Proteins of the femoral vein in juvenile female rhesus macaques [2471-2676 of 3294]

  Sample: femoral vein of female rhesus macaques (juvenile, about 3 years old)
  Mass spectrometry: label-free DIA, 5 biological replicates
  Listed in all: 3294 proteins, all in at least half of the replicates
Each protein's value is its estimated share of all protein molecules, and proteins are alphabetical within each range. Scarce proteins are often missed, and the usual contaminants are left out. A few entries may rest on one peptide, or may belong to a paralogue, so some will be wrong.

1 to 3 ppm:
A0A0A0MQ66; A0A1D5Q150; A0A1D5Q1W7; A0A1D5Q335; A0A1D5Q4L1; A0A1D5Q5U2; A0A1D5Q622; A0A1D5Q7V8; A0A1D5Q8Z6; A0A1D5Q9E7; A0A1D5QB83; A0A1D5QJW4; A0A1D5QLY1; A0A1D5QMJ9; A0A1D5QWL9; A0A1D5R0R4; A0A1D5RAS9; A0A1D5RFU2; Short/branched chain specific acyl-CoA dehydrogenase, mitochondrial (ACADSB) [F6Z097]; Acireductone dioxygenase (ADI1) [F6QS54]; non-specific serine/threonine protein kinase (AKT2) [F6QE96]; Aldehyde dehydrogenase 1 family member A2 (ALDH1A2) [F7D2X2]; Arachidonate 12-lipoxygenase, 12S type (ALOX12) [F7GAZ2]; Anthrax toxin receptor 1 (ANTXR1) [F7A521]; AP-1 complex subunit mu-1 (AP1M1) [F7AVN6]; AP-3 complex subunit mu-1 (AP3M1) [A0A1D5QZK2]; Rho GTPase activating protein 6 (ARHGAP6) [F7CG72]; Armadillo repeat-containing protein 8 (ARMC8) [A0A1D5Q324].
ATP-binding cassette sub-family B member 6 (ATG9A) [F7B1Z6]; ubiquitinyl hydrolase 1 (ATXN3) [A0A1D5QJ89]; Polycomb complex protein BMI-1 (BMI1) [F6TEP3]; Biphenyl hydrolase like (BPHL) [F6THD9]; Chromosome 12 C2orf76 homolog (C12H2orf76) [F6RLC7]; Transmembrane protein 263 (C12orf23) [F6WHZ2]; calcium/calmodulin-dependent protein kinase (CAMK1) [F7B069]; Peripheral plasma membrane protein CASK (CASK) [A0A1D5QVF6]; Cell division cycle and apoptosis regulator protein 1 (CCAR1) [F6TNW6]; CCN family member 3 (CCN3) [F6WCM6]; CD2 associated protein (CD2AP) [F7ELX5]; Complement component C1q receptor (CD93) [F7C9U4]; Centromere protein V (CENPV) [H9Z660]; Cytochrome c oxidase assembly factor 6 homolog (COA6) [F6RUZ2]; COMM domain containing 7 (COMMD7) [F7BFG0]; COP9 signalosome complex subunit 3 (COPS3) [G7NJ13]; Cysteine and glycine rich protein 3 (CSRP3) [F6T7Q2]; CTP synthase (CTPS2) [G7NSB3]; Cytochrome b5 type B (CYB5B) [A0A1D5QJT8]; non-specific serine/threonine protein kinase (DAPK3) [A0A1D5QUH7]; Dihydrolipoamide acetyltransferase component of pyruvate dehydrogenase complex (DBT) [A0A1D5R7T4]; Serine/threonine-protein kinase DCLK1 (DCLK1) [F7CZB2]; DENN domain containing 2B (DENND2B) [F7EMG5]; Dysferlin (DYSF) [F6XYV6]; Ethylmalonyl-CoA decarboxylase (ECHDC1) [F7GUC9]; Delta(3)-Delta(2)-enoyl-CoA isomerase (ECI2) [F7HIZ2]; Proteasome adapter and scaffold protein ECM29 (ECPAS) [A0A1D5Q5T6]; Elongation factor like GTPase 1 (EFL1) [F7ECF1].
Ig-like domain-containing protein (EGK_02841) [G7N3D0]; Tetratricopeptide repeat protein 38 (EGK_03165) [G7N4C6]; Acyl-CoA synthetase short-chain family member 3, mitochondrial (EGK_03970) [G7N7R5]; Serine/threonine-protein kinase TAO3 (EGK_04242) [G7N5S1]; Probable ATP-dependent RNA helicase DDX6 (EGK_06964) [G7NCD2]; Isobutyryl-CoA dehydrogenase, mitochondrial (EGK_07119) [G7ND70]; EF-hand domain-containing protein (EGK_07271) [G7NFI6]; Reversion-inducing cysteine-rich protein with Kazal motifs (EGK_07544) [G7NFB2]; Laminin subunit alpha-3 (EGK_09586) [G7NKH4]; Perilipin-4 (EGK_09942) [G7NLX4]; small monomeric GTPase (EGK_10043) [G7NNA4]; Translocase of outer mitochondrial membrane 40 (EGK_10732) [G7NMA8]; Oxygen-dependent coproporphyrinogen-III oxidase, mitochondrial (EGK_11226) [G7MK07]; Lysyl oxidase homolog (EGK_16782) [G7MTU7]; Casein kinase I isoform alpha (EGK_17012) [G7MVL2]; Serpin domain-containing protein (EGK_18504) [G7MW28]; Serpin domain-containing protein (EGK_18505) [G7MW29]; Onconeuronal antigen Ma2 (EGK_18791) [G7N0R3]; Translation initiation factor eIF2B subunit alpha (EIF2B1) [H9ETU6]; Eukaryotic translation initiation factor 2D (EIF2D) [F7GX41]; ELMO domain containing 2 (ELMOD2) [A0A1D5Q8F1]; ER membrane protein complex subunit 1 (EMC1) [F7FSE2]; Enolase-phosphatase E1 (ENOPH1) [G7MSX5]; Erbb2 interacting protein (ERBIN) [A0A1D5QYP9]; Endoplasmic reticulum-Golgi intermediate compartment protein (ERGIC1) [F6V773]; Exocyst complex component 1 (EXOC1) [F7F541]; F6QY71; F6RUW5.
F6T360; F6T624; F6TG20; F6TZC2; F6VD19; F6WCP0; F6WWG3; F6WZG6; F6Y5F5; F6Z7B1; Immunoglobulin V-set domain-containing protein (F7A308); F7A7F7; F7BG53; F7CDQ0; F7CSP8; F7EI81; F7EKX4; F7GRK4; F7GVL8; F7GWY2; F7GZF7; F7H9G5; F7HF51; F7HI13; F7HPR8; F7HS46; Family with sequence similarity 107 member B (FAM107B) [F7GYX7]; Regulator of microtubule dynamics protein 3 (FAM82A2) [H9ZAR0].
Fibroleukin (FGL2) [F7HKS2]; peptidylprolyl isomerase (FKBP4) [H9ERN7]; Follistatin-related protein 1 (FSTL1) [A0A1D5Q5V4]; G7N9A1; Guided entry of tail-anchored proteins factor 1 (GET1) [F6RQQ6]; Beta-galactosidase (GLB1) [A0A1D5QY12]; GDP-mannose 4,6 dehydratase (GMDS) [F6W0W9]; GMP synthase [glutamine-hydrolyzing] (GMPS) [A0A1D5QBQ1]; Guanine nucleotide-binding protein G(z) subunit alpha (GNAZ) [F7GJC8]; Adapter protein GRID (GRAP2) [F7AN37]; PTB domain-containing engulfment adapter protein 1 (GULP1) [H9F1J4]; H9Z620; Very-long-chain (3R)-3-hydroxyacyl-CoA dehydratase (HACD3) [A0A1D5QW53]; Host cell factor 1 (HCFC1) [A0A1D5QJR4]; Heme-binding protein 1 (HEBP1) [F6UQB6]; Hemicentin-2 (HMCN2) [A0A1D5RK05]; Isoleucine--tRNA ligase, cytoplasmic (IARS) [G7NF14]; Protein-S-isoprenylcysteine O-methyltransferase (ICMT) [F7H607]; Inosine-5'-monophosphate dehydrogenase (IMPDH2) [F6VXT4]; inositol-polyphosphate 5-phosphatase (INPP5A) [F7HTA8]; KN motif and ankyrin repeat domains 1 (KANK1) [F7BKU4]; Kallikrein-6 isoform A preproprotein (KLK6) [F6XIP4]; Kinectin 1 (KTN1) [A0A1D5R8F5]; Endoribonuclease LACTB2 (LACTB2) [G7MZI6]; LanC-like protein 2 (LANCL2) [F6Q9A7]; Lipase (LIPA) [F7EC56]; LLGL scribble cell polarity complex component 1 (LLGL1) [F6WBS1]; Microtubule actin crosslinking factor 1 (MACF1) [A0A1D5QD28].
Mitotic spindle assembly checkpoint protein MAD1 (MAD1L1) [A0A1D5QNI6]; Mannan-binding lectin serine protease 1 (MASP1) [A0A1D5QPY1]; F-actin monooxygenase (MICAL3) [A0A1D5Q5P4]; Myosin phosphatase Rho-interacting protein (MPRIP) [A0A1D5R342]; Myotubularin-related protein 9 (MTMR9) [F7GG61]; Metaxin-2 (MTX2) [A0A1D5QU50]; Nicalin (NCLN) [H9EQB1]; NDRG family member 3 (NDRG3) [A0A1D5QBQ9]; NADH dehydrogenase [ubiquinone] flavoprotein 3, mitochondrial (NDUFV3) [H9FUU4]; Serine/threonine-protein kinase Nek9 (NEK9) [F6U7G5]; Protein Niban 2 (NIBAN2) [F6RB06]; small monomeric GTPase (NRAS) [A0A1D5QQS3]; 5-oxoprolinase, ATP-hydrolysing (OPLAH) [F6XQF8]; Paralemmin-1 (PALM) [A0A1D5Q535]; Phosphodiesterase (PDE4D) [F7GZT2]; Pyruvate dehydrogenase phosphatase regulatory subunit, mitochondrial (PDPR) [F6RY22]; Peptidoglycan-recognition protein (PGLYRP1) [H9H398]; Glucose 1,6-bisphosphate synthase (PGM2L1) [F7HRY0]; Peptidase inhibitor 15 (PI15) [F7GZU6]; Phospholipase A-2-activating protein (PLAA) [F6VW58]; Phosphoinositide phospholipase C (PLCL1) [H9ERR5]; Phospholipid scramblase (PLSCR4) [F6WSR1]; Phosphomannomutase (PMM2) [A0A1D5QBK6]; PNMA family member 1 (PNMA1) [F7CEG4]; Protoporphyrinogen oxidase (PPOX) [F6WU54]; cAMP-dependent protein kinase catalytic subunit alpha (PRKACA) [H9EQQ4]; Protein activator of interferon induced protein kinase EIF2AK2 (PRKRA) [F6WMP8]; Paired mesoderm homeobox protein 1 isoform pmx-1a (PRRX1) [F6R2P0].
Tyrosine-protein phosphatase non-receptor type 12 (PTPN12) [A0A1D5RIQ8]; Paxillin (PXN) [A0A1D5RC46]; RAB, member RAS onco family like 6 (RABL6) [F7GSI1]; Rap1 GTPase-GDP dissociation stimulator 1 (RAP1GDS1) [F6XCQ0]; Regucalcin (RGN) [F7CQV0]; Rho-related GTP-binding protein RhoB (RHOB) [G7N9H0]; Mitochondrial Rho GTPase (RHOT2) [F6RI93]; Eosinophil cationic protein (RNASE3) [F7GKX7]; E3 ubiquitin-protein ligase RNF126 (RNF126) [A0A1D5RL18]; Sec1 family domain-containing protein 1 (SCFD1) [F7CB41]; Glia-derived nexin (SERPINE2) [F7HSW0]; Monocarboxylate transporter 1 (SLC16A1) [F7HQX2]; Vacuolar-sorting protein SNF8 (SNF8) [F7GY26]; Sorting nexin-27 (SNX27) [F7CIG2]; FACT complex subunit SSRP1 (SSRP1) [F7E0V3]; Signal transducing adaptor molecule 2 (STAM2) [F7B1Q8]; STAM-binding protein (STAMBP) [F6XZX0]; Signal transducer and activator of transcription (STAT6) [G7N7E9]; Serine/threonine-protein kinase 26 (STK26) [F7E7U8]; non-specific serine/threonine protein kinase (STK38L) [F7E684]; Aminopeptidase like 1 (STX16) [F6QT47]; TBC1 domain family member 17 (TBC1D17) [A0A1D5QE23]; N-acetylglucosamine-6-phosphate deacetylase (TBC1D24) [F6TFR5]; TNFAIP3 interacting protein 3 (TNIP3) [F7GU50]; CCA tRNA nucleotidyltransferase 1, mitochondrial (TRNT1) [F7DSQ6]; Tuberin (TSC2) [A0A1D5QB26]; thioredoxin-disulfide reductase (NADPH) (TXNRD2) [F6Q9R7]; Ubiquitin-protein ligase E3C (UBE3C) [F7HH21].
ubiquitinyl hydrolase 1 (UCHL5) [F7AQA8]; Uridine 5'-monophosphate synthase (UMPS) [F7H6L5]; Uroporphyrinogen-III synthase (UROS) [F7ERY4]; von Willebrand factor A domain-containing protein 5A (VWA5A) [F6VIM6]; Complement factor H-related 3-like protein (W5QVR7); WAS protein family homolog 1 (WASH1) [G7NAZ7]; Synaptobrevin homolog YKT6 (YKT6) [F6PLE2]; 15-oxoprostaglandin 13-reductase (ZADH2) [H9EWL2]; Zinc finger FYVE-type containing 21 (ZFYVE21) [F6R5P6]; Zinc finger protein ZPR1 (ZPR1) [F6WX57].